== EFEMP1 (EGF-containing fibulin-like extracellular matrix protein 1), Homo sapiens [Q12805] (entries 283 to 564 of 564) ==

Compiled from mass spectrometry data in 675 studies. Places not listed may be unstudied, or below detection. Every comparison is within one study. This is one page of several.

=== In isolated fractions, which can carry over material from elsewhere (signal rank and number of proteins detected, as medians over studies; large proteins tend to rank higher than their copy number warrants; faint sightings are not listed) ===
- HUVEC, culture medium [#10 of 3100 (1 study)]
- cardiac progenitor cells, extracellular vesicles [#21 of 1100 (1 study)]
- aorta, anion exchange early peak [#23 of 1200 (1 study)]
- aorta, whole extract [#29 of 1200 (1 study)]
- cerebrospinal fluid, extracellular vesicles [#30 of 1300 (1 study)]
- aorta, heparin cation exchange peak [#37 of 1900 (1 study)]
- aorta, anion exchange late peak [#30 of 1200 (1 study)]
- hTERT-RPE1 cells, culture medium [#26 of 540 (1 study)]
- mesenchymal stromal cells, culture medium [#14 of 150 (1 study)]
- adipocytes, culture medium [#45 of 1600 (1 study)]
- pancreatic cells, culture medium [#25 of 370 (1 study)]
- HNSCC cell lines, culture medium [#78 of 3000 (1 study)]
- LN-308 cells, culture medium [#48 of 1100 (1 study)]
- endothelial cells, extracellular vesicles [#52 of 1100 (1 study)]
- fibroblasts, culture medium [#36 of 510 (2 studies, 26 to 45)]
- HPDE H6c7 cells, culture medium [#36 of 510 (1 study)]
- hBMSC-TERT cells, culture medium [#22 of 180 (1 study)]
- HBEC34-KT cells, culture medium [#61 of 1400 (1 study)]
- keratinocytes, culture medium [#64 of 1400 (2 studies, 7 to 120)]
- RPE-1 cells, culture medium [#35 of 410 (1 study)]
- lung, extracellular matrix [#31 of 320 (1 study)]
- HCC4006 cells, culture medium [#51 of 850 (1 study)]
- MDA-MB-468 cells, culture medium [#88 of 2400 (1 study)]
- iPSC-derived astrocytes, culture medium [#100 of 3100 (1 study)]
- amniotic fluid, depleted of abundant proteins (Homo sapiens with Human cytomegalovirus) [#57 of 960 (1 study)]
- atherosclerotic plaque, culture medium [#44 of 470 (1 study)]
- HaCaT cells, culture medium [#68 of 1100 (3 studies, 53 to 120)]
- cancer-associated fibroblasts, culture medium [#100 of 2300 (2 studies, 55 to 150)]
- bone marrow mesenchymal stem cells, culture medium [#63 of 870 (1 study)]
- lung cancer cell lines, culture medium [#140 of 4100 (1 study)]
- H2228 cells, culture medium [#82 of 1300 (1 study)]
- N/TERT keratinocytes, culture medium [#62 of 740 (1 study)]
- cerebrospinal fluid, depleted of abundant proteins [#64 of 730 (4 studies, 47 to 140)]
- H1650 cells, culture medium [#65 of 730 (1 study)]
- cerebral organoids, extracellular vesicles [#89 of 1300 (1 study)]
- bone marrow mesenchymal stromal cells, culture medium [#84 of 1100 (2 studies, 76 to 93)]
- HCC4011 cells, culture medium [#75 of 850 (1 study)]
- H1975 cells, culture medium [#79 of 920 (2 studies, 74 to 84)]
- aqueous humor, depleted of abundant proteins [#64 of 530 (1 study)]
- HEK293 cells, culture medium [#120 of 1900 (2 studies, 110 to 140)]
- lung microvascular endothelial cells, culture medium [#49 of 300 (1 study)]
- A431 cells, culture medium [#97 of 1100 (1 study)]
- glioma cells, extracellular vesicles [#93 of 980 (1 study)]
- H3255 cells, culture medium [#90 of 840 (1 study)]
- adipose-derived stem cells, culture medium [#83 of 700 (1 study)]
- mesenchymal stromal cells, extracellular vesicles [#150 of 2200 (1 study)]
- MDA-MB-231 cells, culture medium [#160 of 2700 (3 studies, 130 to 220)]
- 3D bone model, culture medium [#150 of 2300 (1 study)]
- HUVEC, extracellular matrix deposit [#130 of 1700 (1 study)]
- PANC-1 cells, culture medium [#130 of 1600 (3 studies, 130 to 170)]
- BxPC-3 cells, culture medium [#170 of 2600 (1 study)]
- HPDE cells, culture medium [#150 of 2000 (1 study)]
- cerebrospinal fluid, bead-enriched fraction [#110 of 880 (1 study)]
- vitreous humor, depleted of abundant proteins [#52 of 210 (1 study)]
- adipose-derived mesenchymal stromal cells, culture medium [#110 of 870 (4 studies, 24 to 190)]
- synovial fluid, depleted of abundant proteins [#72 of 350 (1 study)]
- brain microvascular endothelial cells, extracellular vesicles [#180 of 2200 (2 studies, 52 to 320)]
- nasal epithelial cells, mucus [#250 of 4000 (1 study)]
- HEK293T cells, culture medium [#160 of 1600 (1 study)]
- adipose-derived mesenchymal stem cells, culture medium [#68 of 270 (1 study)]
- HepaRG cells, culture medium [#68 of 260 (1 study)]
- dental pulp stem cells, culture medium [#200 of 2300 (1 study)]
- stem cells from human exfoliated deciduous teeth, culture medium [#200 of 2100 (1 study)]
- ascites, depleted of abundant proteins [#88 of 420 (1 study)]
- brain tumor, extracellular matrix [#84 of 340 (1 study)]
- Man-13 embryonic stem cells, culture medium [#220 of 2300 (1 study)]
- bronchial epithelial cells, mucus [#300 of 4000 (1 study)]
- blood serum, depleted of abundant proteins [#160 of 1100 (3 studies, 140 to 190)]
- MOLM-14 cells, extracellular vesicles [#270 of 2800 (1 study)]
- urine, extracellular vesicles [#180 of 1100 (5 studies, 97 to 190)]
- blood plasma, depleted of abundant proteins [#150 of 800 (20 studies, middle half 120 to 200)]
- RPE-1 cells, cell-derived extracellular matrix [#190 of 1200 (1 study)]
- bronchoalveolar lavage fluid, depleted of abundant proteins [#190 of 1200 (2 studies, 170 to 210)]
- blood vessel organoids, secretome [#130 of 510 (1 study)]
- pancreatic ductal adenocarcinoma cells, secretome [#310 of 3100 (1 study)]
- Huh7 cells, culture medium [#220 of 1400 (1 study)]
- lung scaffold, decellularized extracellular matrix [#130 of 480 (1 study)]
- lung, insoluble fraction [#220 of 1400 (1 study)]
- leukocyte- and platelet-rich fibrin, culture medium [#180 of 900 (1 study)]
- T-47D cells, extracellular vesicles [#160 of 690 (1 study)]
- blood plasma, extracellular vesicles [#200 of 930 (3 studies, 180 to 220)]
- breast cancer cell lines, culture medium [#260 of 1500 (1 study)]
- placenta, extracellular matrix [#230 of 1100 (1 study)]
- amniotic fluid, extracellular vesicles [#400 of 3400 (2 studies, 330 to 480)]
- pancreatic cancer cell lines, culture medium [#380 of 2900 (2 studies, 130 to 640)]
- colorectal cancer cell lines, culture medium [#460 of 4100 (1 study)]
- pancreatic stellate cells, culture medium [#340 of 2100 (1 study)]
- WI-26 fibroblasts, culture medium [#340 of 2000 (1 study)]
- amniotic mesenchymal stem cells, culture medium [#260 of 970 (1 study)]
- platelets, secretome [#400 of 1900 (1 study)]
- skin, cellular extract [#360 of 1500 (1 study)]
- lung, soluble fraction [#490 of 2300 (1 study)]
- RL95-2 cells, extracellular vesicles [#420 of 1400 (1 study)]
- lung, extracellular vesicles [#480 of 1800 (1 study)]
- engineered vascular tissue, soluble extract [#1100 of 8100 (1 study)]
- breast fibroblasts, extracellular vesicles [#550 of 1900 (1 study)]
- N/TERT keratinocytes, cell surface [#680 of 2800 (1 study)]
- engineered vascular tissue, ECM-enriched extract (guanidine) [#1200 of 7800 (1 study)]
- umbilical vein endothelial cells, mitochondria (Homo sapiens with Acinetobacter baumannii) [#720 of 2600 (1 study)]
- retinal pigment epithelium, mitochondria-enriched fraction [#1100 of 4100 (1 study)]
- glioblastoma cells, mitochondria-associated membranes [#1600 of 7500 (1 study)]

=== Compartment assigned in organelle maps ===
- nucleus (UniProt gives secreted and extracellular space) [NCI-H1568 cells, NCI-H1975 cells, NCI-H2009 cells]

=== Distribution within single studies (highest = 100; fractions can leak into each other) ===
- upper aerodigestive tract cancer cell lines 100, central nervous system cancer cell lines 87, pleura cancer cell lines 79, thyroid cancer cells 55, down to autonomic ganglia cancer cell lines 8
- HBMEC/ciB cells crude membranes 100, HBMEC/ciB cells plasma membrane 67, hCMEC/D3 cells crude membranes 29, hCMEC/D3 cells plasma membrane 13
- SUM149PT cells 100, HCC1143 cells 76, HCC38 cells 70, MDA-MB-157 cells 52, down to CAL-51 cells 27
- SUM185PE cells 100, HCC1937 cells 24, MDA-MB-231 cells 22, BT-549 cells 21, down to MDA-MB-468 cells 15
- hepatic stellate cells 100, liver sinusoidal endothelial cells 20
- embryoid bodies 100, foreskin fibroblasts 79, embryonic stem cells 48
- SUP-B15 cells 100, HAL-01 cells 92, RPMI-8402 cells 71, MHH-CALL-3 cells 70, down to MHH-CALL-4 cells 8
- KYSE-270 cells 100, SU.86.86 cells 24
- iPSC-derived endothelial cells 100, HUVEC 81, induced pluripotent stem cells 4
- skull 100, vertebra 42, pelvis 31
- white adipose tissue 100, stromal vascular fraction 94, adipocytes 16
- SNU-387 cells 100, SNU-182 cells 69, PH5CH hepatocytes 13, Huh7 cells 4, down to Hep3B cells 1
- cancer-associated fibroblasts culture medium 100, lung cancer cell lines culture medium 88, colorectal cancer cell lines culture medium 42, pancreatic cancer cell lines culture medium 35
- SNU-387 cells 100, SNU-182 cells 70, PH5CH cells 13, Huh7 cells 4, down to Hep3B cells 1
- fractions of blood plasma: extracellular vesicles 100, whole 86, depleted of abundant proteins 25
- gastric tumor stroma 100, gastric tumor tissue immune cells 12, gastric tumor tissue 2
- fractions of MDA-MB-231 cells: large extracellular vesicles 100, small extracellular vesicles 38, motile vesicles 21, blebbisomes 17

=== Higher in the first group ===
- human 1BR3-hTERT immortalized fibroblasts | 6 Gy irradiation (48 h) vs untreated, in PBRM1 knockout cells | 3.4× (n=2)
- culture medium of human articular cartilage explants | inflammatory cytokines (TNF-alpha, IL-6, sIL-6R) vs untreated | 3.4× (n=3, technical repeats)
- human ASC/TERT1 adipose-derived mesenchymal stem cells carrying an empty vector | osteogenic induction for 14 days vs growth medium (day 0), mock control cells | 2.6× (n=3)
- human BEAS-2B bronchial epithelial cells | 5 µM CdCl2 (24 h) vs untreated | 3× (n=6)
- blood plasma of adult humans depleted of 14 abundant proteins | dilated cardiomyopathy vs healthy controls | 3× (n=25)
- serum from human adults depleted of abundant proteins | 4 months after COVID-19 vs acute phase | 1.7× (n=16)
- brain tissue from human donors | c9+FTLD-TDP vs healthy control | 1.9× (n=10)
- primary human brain microvascular endothelial cells expanded in culture | 100 µM paraquat (24 h) vs untreated | 1.8× (n=3)
- human BT-549 breast cancer cells vs human MCF-10A breast epithelial cells | BT-549 triple-negative breast cancer cells vs non-tumorigenic MCF-10A cells | 5.3× (n=9)
- human Calu-3 lung adenocarcinoma cells | ancestral SARS-CoV-2 (7 days) vs UV-inactivated ancestral virus | 1.7× (n=3)
- human Calu-3 lung adenocarcinoma cells | ancestral SARS-CoV-2 (7 days) vs not infected | 1.6× (n=3)
- human Calu-3 lung adenocarcinoma cells | alpha variant SARS-CoV-2 (7 days) vs not infected | 2.3× (n=3)
- formalin-fixed paraffin-embedded tissue from colorectal cancer patients | primary colorectal cancer tumour vs normal colon tissue | 5.1× (n=16)
- colorectal carcinoma tissue vs colorectal adenoma tissue | colorectal cancer vs adenoma | 2.3× (n=30)
- primary human coronary artery endothelial cells cultured for 7 days | 1% O2 vs 20% O2 for 7 days | 2.3× (n=5)
- conditioned basal media from primary human coronary artery smooth muscle cells | wild-type anastellin (30 µM, 24 h) vs untreated | 1.8× (n=3)
- conditioned basal media from primary human coronary artery smooth muscle cells | L37AY40A mutant anastellin (30 µM, 24 h) vs untreated | 2.6× (n=3)
- conditioned medium of human H1299 leader subpopulation cells vs conditioned medium of human H1299 follower subpopulation cells | leader vs follower subpopulation | quantified only in Leader (n=4)
- embryoid bodies differentiated from human H9 embryonic stem cells vs human H9 embryonic stem cells | embryoid body differentiation vs undifferentiated stem cells | 2.1× (n=3)
- embryoid bodies differentiated from human HS980 embryonic stem cells vs human HS980 embryonic stem cells | embryoid body differentiation vs undifferentiated stem cells | 1.7× (n=3)
- frontal cortex tissue homogenates from human donors | cerebral amyloid angiopathy vs non-demented controls (Braak 0-3) | 1.6× (n=5)
- left ventricular myocardium of adult women | non-peripartum cardiomyopathy vs healthy donors | 2× (n=4)
- human HFFF-TERT fibroblasts | MG132 (from 2 h after infection) vs no MG132, in vaccinia virus infection at 12 h | 1.9× (n=3)
- human HT-1080 fibrosarcoma cells | elesclomol with CuCl2 vs vehicle (DMSO) | 1.6× (n=3)
- human hTERT RPE-1 retinal pigment epithelial cells | ionizing radiation-induced senescence vs proliferating cells | 3.2× (n=4)
- human Huh7 hepatoma cells | 10 mM FAC with copper vs untreated | 1.5× (n=4)
- proliferative early-passage human IMR90 lung fibroblasts | DMAG-17 (3 days) vs untreated | 2.6× (n=3)
- proliferative early-passage human IMR90 lung fibroblasts | serum starvation (0.01% FBS, 1 day) vs complete medium | 2.4× (n=3)
- human iPSC-derived cardiomyocytes | day 60 vs day 5 of maturation, cTnC D65A mutant | quantified only in D65A day 60 flat (n=3)
- human iPSC-derived endothelial cells vs human induced pluripotent stem cells | iPSC-derived endothelial cells (day 21) vs undifferentiated iPSCs | 28× (n=3)
- human induced pluripotent stem cells differentiated into keratinocytes in culture | day 17 of differentiation vs day 0 | 33× (n=5)
- liver tissue from patients with hepatocellular carcinoma | hepatocellular carcinoma tumor vs adjacent non-tumor tissue | 2.6× (n=124)
- formalin-fixed paraffin-embedded liver tissue from patients with hepatocellular carcinoma | lymphocyte-rich hepatocellular carcinoma vs adjacent normal tissue | 3.6× (n=13)
- RIPA-soluble protein fraction of human liver tissue | severe alcohol-related hepatitis vs healthy liver | 18× (n=11)
- RIPA-soluble protein fraction of human liver tissue | severe alcohol-related hepatitis vs alcohol-related cirrhosis | 2.5× (n=12)
- RIPA-insoluble protein fraction of human liver tissue | severe alcohol-related hepatitis vs healthy liver | 9.7× (n=11)
- human LX2 hepatic stellate cells | 25% cell-free amniotic fluid vs serum-free medium alone | 3.3× (n=3)
- human LX2 hepatic stellate cells | 25% cell-free amniotic fluid vs none, both with TGFb | 3.2× (n=3)
- human LX-2 hepatic stellate cell line lysates | TGF-β1 vs untreated | 2.2× (n=6)
- human MCF-7 breast cancer cells | Melbourne Medium vs conventional DMEM, both in 2D culture | 3× (n=4)
- human MCF-7 breast cancer cells | human plasma-like medium vs conventional DMEM, both in 2D culture | 1.7× (n=4)
- human MCF7 breast cancer cells | tamoxifen-resistant (TAMR) vs parental, both serum-starved and unstimulated | quantified only in TAMR 0 min (n=3)
- human MCF7 breast cancer cells | long-term estrogen-deprived (LTED) cells in their own estrogen-free medium vs parental cells in normal medium | 7.3× (n=3)
- human MCF7 breast cancer cells | tamoxifen-resistant (TAMR) cells with 4-hydroxytamoxifen vs parental cells in normal medium | 6.9× (n=3)
- human MCF7 breast cancer cells | long-term estrogen deprivation vs parental regular medium | 4.9× (n=3)
- human MDA-MB-231 breast cancer cells | palbociclib (7 days) vs DMSO, in serum-containing medium | 1.7× (n=2)
- human MDA-MB-231 breast cancer cells | palbociclib (7 days) vs DMSO, serum-free medium for the last 24 h | 1.6× (n=3)
- human MEL202 uveal melanoma cells with SF3B1 R625G mutation | talazoparib (50 nM, 48 h) vs DMSO | 1.5× (n=3)
- conditioned medium of immortalized Duchenne muscular dystrophy human myotubes | TGFb1 (20 ng/ml, 5 h) vs untreated, both with control siRNA | 5.2× (n=3)
- culture supernatant of human N/TERT keratinocytes grown on fibronectin | HPV8-E7 wild type vs empty vector | 1.6× (n=6)
- human high-grade serous ovarian cancer cells | BCL2 inhibitor (72 h) vs DMSO | 1.6× (n=3)
- human PANC-1 pancreatic cancer cells | RMC-7977 (168 h) vs DMSO | 3.9× (n=3)
- formalin-fixed paraffin-embedded pancreas tissue from people | pancreatoblastoma vs normal | 9.3× (n=9)
- formalin-fixed paraffin-embedded pancreas tissue from people | pancreatic ductal adenocarcinoma vs normal | 9× (n=9)
- human PC3 cells | compound T (48 h) vs DMSO | 1.6× (n=3)
- human RWPE-1 benign prostate epithelial cells | KSFM vs MEM culture medium in RWPE-1 cells | 2.9× (n=3)
- in vitro differentiated human SGBS adipocytes | 10 µM TBBPA vs DMSO (4 days) | 2.7× (n=4)
- in vitro differentiated human SGBS adipocytes | 10 µM TCBPA vs DMSO (4 days) | 4.3× (n=4)
- in vitro differentiated human SGBS adipocytes | 10 µM TBBPA vs DMSO (8 days) | 9.9× (n=4)
- in vitro differentiated human SGBS adipocytes | 10 µM TCBPA vs DMSO (8 days) | 7.7× (n=4)
- sputum of adults and adolescents | primary ciliary dyskinesia vs cystic fibrosis before therapy | 3.8× (n=29)
- sputum of people with cystic fibrosis | ELX/TEZ/IVA treatment vs baseline before treatment | 2.1× (n=23)
- human SW1222 colorectal cancer cells | hypoxia vs normoxia, both at pH 7.4 | 2.1× (n=3)
- human SW1222 colorectal cancer cells | hypoxia vs normoxia, both at pH 6.4 | 2.1× (n=3)
- human U251 glioblastoma cells | 10 µM ALGERNON (72 h) vs untreated | 1.8× (n=3)
- human U2OS cells | Bardoxolone vs DMSO | 4.5× (n=4)
- urine of adult people | CKD stage 5 vs CKD stage 1 | 2.8× (n=9)
- urine of people in living kidney transplantation | recipients 4 weeks after transplantation vs donors before transplantation | 2.9× (n=23)
- urine of people in living kidney transplantation | recipients 1 year after transplantation vs donors before transplantation | 5.6× (n=4)
- tissue-engineered human veins | reconditioning with whole blood vs decellularized | 1.3× (n=15)
- human WI-38 fibroblast cells | aging vs control | 3×

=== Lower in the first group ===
- human 22Rv1 prostate cancer cells vs human RWPE-1 benign prostate epithelial cells | 22Rv1 prostate cancer cells vs benign RWPE-1 cells, both in MEM | quantified only in RWPE-1 MEM (n=3)
- conditioned medium of human adipocytes differentiated in culture from adipose-derived stem cells | HSL siRNA knockdown vs control GFP siRNA | 1.9× (n=8)
- adrenal gland tissue from children | adrenocortical tumour vs normal adrenal tissue | 2.6× (n=32)
- blood plasma fractions of elderly patients after depletion of abundant proteins | activated platelet-rich plasma vs platelet-poor plasma | 1.6× (n=32)
- serum from mothers in a mother-infant cohort | 3 months postpartum vs third trimester of pregnancy | 1.6× (n=22)
- surgically resected breast tissue from patients with triple-negative breast cancer | triple-negative breast tumor vs matched adjacent non-tumor tissue | 1.7× (n=9)
- human carotid artery tissue | complicated lesion vs atheromatous plaque | 12× (n=5)
- cerebrospinal fluid from human donors | 1% blood spike-in vs no blood | 4.9× (n=4)
- cerebrospinal fluid from human patients | subarachnoid hemorrhage vs control | 1.6× (n=4)
- cultured human cells (FamC set) | Torin plus CK2 inhibitor vs Torin alone | 1.6× (n=4)
- cultured human cells (FamC set) | Torin plus ATR inhibitor vs Torin alone | 2× (n=4)
- adipocytes differentiated in culture from stromal vascular fraction cells of human subcutaneous adipose tissue | rosiglitazone vs solvent control | 2.9× (n=7)
- patient-derived GNS166 glioma stem cells cultured as adherent neural stem cell cultures | 5 µM FRB56 vs untreated | 2.1× (n=4)
- culture medium of differentiated human HepaRG cells | 5 µM tebufenpyrad (24 h) vs DMSO solvent control | 4.9× (n=3)
- culture medium of differentiated human HepaRG cells | 10 µM tebufenpyrad (24 h) vs DMSO solvent control | 16× (n=3)
- culture medium of differentiated human HepaRG cells | 10 µM tebufenpyrad vs DMSO solvent control, 8 h | 3.7× (n=3)
- culture medium of differentiated human HepaRG cells | 10 µM tebufenpyrad vs DMSO solvent control, 24 h | 12× (n=3)
- human HFFF-TERT fibroblasts | vaccinia virus 12 h vs 18 h mock | 2.1× (n=3)
- human HFFF-TERT fibroblasts | vaccinia virus 18 h vs 18 h mock | 2.1× (n=3)
- human HFFF-TERT fibroblasts, cell-surface glycoprotein enrichment | vaccinia virus infection (18 h) vs mock | 1.9× (n=2)
- secreted proteins in serum-free conditioned medium of human HS-5 bone marrow stromal cells | LYN knockout vs wild type | quantified only in LYN WT (n=3)
- human HT-1080 cells | PSTK knockout vs wild type | 2.7× (n=5)
- human HT-1080 cells | PSTK knockout vs wild type, both treated with BSO | 3× (n=5)
- secretome (conditioned medium) of human Huh-7 cells | 5 uM alpha-amanitin (24 h) vs DMSO control | 2.6× (n=2)
- proliferative early-passage human IMR90 lung fibroblasts | Inflachromene (5 days) vs untreated | 6.8× (n=3)
- human IMR90 lung fibroblasts | replicative senescent vs proliferative cells | quantified only in Proliferative (n=4)
- human hiPSC-derived Ngn2-induced neurons vs human hiPSCs | Ngn2-induced neurons (18 days) vs hiPSCs | 7.6× (n=2)
- H9 human embryonic stem cells differentiating into induced neurons by NGN2 induction | day 6 vs day 0 of neuronal differentiation | 1.7× (n=2)
- H9 human embryonic stem cells differentiating into induced neurons by NGN2 induction | day 8 vs day 0 of neuronal differentiation | 1.9× (n=2)
- H9 human embryonic stem cells differentiating into induced neurons by NGN2 induction | day 10 vs day 0 of neuronal differentiation | 2.4× (n=2)
- H9 human embryonic stem cells differentiating into induced neurons by NGN2 induction | day 12 vs day 0 of neuronal differentiation | 2.8× (n=2)
- human iPSC-derived cells carrying doxycycline-inducible NGN2, cultured feeder-free | day 7 of neuronal induction vs undifferentiated iPSCs | quantified only in iPSC (n=3)
- human iPSC-derived cells carrying doxycycline-inducible NGN2, cultured feeder-free | day 14 of neuronal induction vs undifferentiated iPSCs | quantified only in iPSC (n=3)
- human induced pluripotent stem cells 201B7 vs human dermal fibroblasts HDF1388 in culture | iPSC 201B7 vs parental dermal fibroblasts | 5.4× (n=3)
- infrarenal abdominal aorta tissue from human adults | aneurysm tissue without thrombus vs control aorta | 3.9× (n=5)
- human KOLF2.1J iPSCs differentiated into neurons in culture | day 3 of neuronal differentiation vs undifferentiated iPSCs | 2.2× (n=5)
- iPSC-derived kidney organoids at day 20 of differentiation | hypoxia (1% O2, 48 h) vs normoxia at day 20 | 2.2× (n=4)
- fresh-frozen tumour tissue from patients with liver or bile duct cancers | hepatocellular carcinoma vs intrahepatic cholangiocarcinoma on normal liver | 2.7× (n=6)
- human LNCaP prostate cancer cells vs human RWPE-1 benign prostate epithelial cells | LNCaP prostate cancer cells vs benign RWPE-1 cells, both in MEM | quantified only in RWPE-1 MEM (n=3)
- surgically resected lung tissue from lung adenocarcinoma patients | lung adenocarcinoma vs matched adjacent normal lung | 1.8× (n=22)
- early-stage non-small cell lung cancer tumours | large cell neuroendocrine carcinoma vs adenocarcinoma | 1.3× (n=10)
- human LX2 hepatic stellate cells | A-83-01 vs no inhibitor, both with TGFb | 1.7× (n=3)
- human MCF-7 breast cancer cells | FGF2 (24 h) vs control | 1.6× (n=3)
- human MCF-7 breast cancer cells | FGF4 (24 h) vs control | 1.7× (n=3)
- human MDA-MB-231 triple-negative breast cancer cells | cisplatin-resistant vs cisplatin-sensitive | 1.8× (n=3)
- human MDA-MB-231 triple-negative breast cancer cells | cisplatin-resistant vs cisplatin-sensitive | 2.7× (n=3)
- human MDA-MB-231 triple-negative breast cancer cells | TR-57 (150 nM, 48 h) vs DMSO vehicle | 3.2× (n=11)
- human MDA-MB-231 breast cancer cells vs human MCF-10A breast epithelial cells | MDA-MB-231 triple-negative breast cancer cells vs non-tumorigenic MCF-10A cells | 1.8× (n=9)
- human PC3 prostate cancer cells vs human RWPE-1 benign prostate epithelial cells | PC3 prostate cancer cells vs benign RWPE-1 cells, both in MEM | quantified only in RWPE-1 MEM (n=3)
- human induced pluripotent stem cell-derived retinal pigment epithelium monolayers | 12 h after enzymatic dissociation vs undissociated monolayer | 4.6× (n=3)
- human induced pluripotent stem cell-derived retinal pigment epithelium monolayers | 48 h after enzymatic dissociation vs undissociated monolayer | 4.5× (n=3)
- human RPE1 cells arrested in G1 with palbociclib | enlarged cells vs contact-inhibited cells, both in palbociclib for 6 days | 2× (n=3)
- in vitro differentiated human SGBS adipocytes | rosiglitazone vs DMSO (8 days) | 1.8× (n=3)
- human SKBR3 cells | cysteine-free medium vs complete medium (24 h) | 3.4× (n=4)
- human SKBR3 cells | 10-fold excess cysteine vs complete medium (24 h) | 2.3× (n=3)
- full-thickness skin biopsies from leg wounds of healthy older adults | 2 days after wounding vs 1 day after wounding | 1.3× (n=14)
- full-thickness skin biopsies from leg wounds of healthy older adults | 7 days after wounding vs 1 day after wounding | 1.6× (n=14)
- sonicate fluid from arthroplasty components removed at revision surgery from people | periprosthetic joint infection vs non-infectious arthroplasty failure | 2.1× (n=24)
- postoperative abdominal drain fluid from patients after pancreatic surgery | postoperative leakage vs no leakage, day 1 after surgery | 1.6× (n=14)
- human U2OS cells | EL133 vs Bardoxolone | 4.5× (n=4)
- primary human umbilical vein endothelial cells (HUVEC) cultured in vitro | 1 mM glyoxal (48 h) vs untreated | 1.9× (n=4)

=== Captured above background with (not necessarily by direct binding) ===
- anti-FLAG pull-downs from human HEK293T cells | NUDT5-3xFlag pull-down vs untagged control pull-down | 2.8× (n=3, technical repeats)
- anti-FLAG pull-downs from human HEK293T cells | NUDT5 Y74F-3xFlag pull-down vs untagged control pull-down | 2.6× (n=3, technical repeats)
- streptavidin pull-downs of newly synthesized extracellular matrix proteins from human NCI-H358 lung carcinoma cell tumoroids | Ac4GalNAz-labelled pull-down vs vehicle (DMSO) pull-down | 9.7× (n=4)
- StcE E447D mucin pull-downs from human SK-BR-3 breast cancer cell lysate vs human SK-BR-3 breast cancer cell lysate | StcE E447D pull-down vs unenriched lysate | 840× (n=3)

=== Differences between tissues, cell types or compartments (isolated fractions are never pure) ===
- Homo sapiens | primary adipocytes vs stromal vascular fraction | 3.5× lower (n=7)
- guanidine-HCl extracts of thoracic aortic aneurysm tissue from patients | anion exchange early peak vs protein extract | 1.8× higher (n=3)
- guanidine-HCl extracts of thoracic aortic aneurysm tissue from patients | anion exchange late peak vs early peak | 1.7× lower (n=3)
- Homo sapiens ascites | EV-rich SEC fraction vs bulk protein SEC fraction | 3.5× lower (n=12)
- Homo sapiens culture medium | CAF secretome vs colorectal cancer cell secretome | 2.2× higher (n=9)
- Homo sapiens cardiac progenitor cells extracellular vesicles | P1 subpopulation vs unfractionated bulk sEVs | 3.7× lower (n=4)
- Homo sapiens cardiac progenitor cells extracellular vesicles | P2 subpopulation vs unfractionated bulk sEVs | 2.4× lower (n=4)
- small extracellular vesicles from human cardiac progenitor cell cultures, SEC-separated | P3 vs P2 subpopulation | 1.7× higher (n=4)
- Homo sapiens cerebrospinal fluid | extracellular vesicles vs input CSF | 2.8× higher (n=2, technical repeats)
- Homo sapiens extracellular vesicles | cerebrospinal fluid vs blood plasma, medulloblastoma patients | 12× higher (n=3)
- Homo sapiens | cultured fibroblasts vs cultured keratinocytes | quantified only in keratinocytes (n=5)
- laser-capture microdissected formalin-fixed lung tissue from humans | fibroblastic foci vs IPF alveoli | 4× higher (n=12)
- Homo sapiens | foreskin fibroblasts vs H9 embryonic stem cells | 1.6× higher (n=3)
- Homo sapiens | tumor cell regions vs cancer-associated fibroblast regions | 36× lower (n=3)
- Homo sapiens plasma membrane | HBMEC/ciB vs hCMEC/D3 plasma membrane | 5.1× higher (n=3)
- Homo sapiens | hepatic stellate cells vs hepatocytes | quantified only in Stellate cells (n=3)
- Homo sapiens | HepG2 cells vs PH5CH hepatocytes | 43× lower (n=3)
- Homo sapiens | HUVECs vs iPSCs | 22× higher (n=3)
- human heart tissue biopsies from patients undergoing mitral valve surgery | left atrium vs left ventricle | 5.7× higher (n=3)
- laser-microdissected formalin-fixed paraffin-embedded lung sections from people with idiopathic pulmonary fibrosis | blood vessels vs alveoli | 12× higher (n=3)
- serum-free conditioned medium of human MRC5 lung fibroblasts | extracellular vesicle fraction vs soluble factor fraction | 13× lower (n=5)
- Homo sapiens | stroma vs tumor epithelium | 21× higher (n=15)
- Homo sapiens | skull vs pelvis | 2.5× higher (n=15)
- Homo sapiens | skull vs vertebra | 2.3× higher (n=15)
- Homo sapiens | tumor cell compartment vs stroma compartment, primary tumor | quantified only in Primary stroma (n=12)
- Homo sapiens | synovial fluid vs blood plasma | 2.5× higher (n=9)
- laser-microdissected formalin-fixed post-mortem human brain tissue | white matter vs cortex in control brain | quantified only in control white matter (n=3)